Apool (MICOS complex subunit) in Mesocricetus auratus [A0A1U7R837]

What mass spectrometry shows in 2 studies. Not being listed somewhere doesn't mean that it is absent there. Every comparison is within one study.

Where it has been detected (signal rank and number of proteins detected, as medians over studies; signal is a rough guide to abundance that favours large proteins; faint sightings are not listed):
• BHK-21 cells	#710 of 7000 (1 study)
• inferior colliculus	#2400 of 5000 (1 study)

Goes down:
• 4 °C cold exposure vs 37 °C, in hamster BHK-21 fibroblast cells: 1.4-fold (n=4)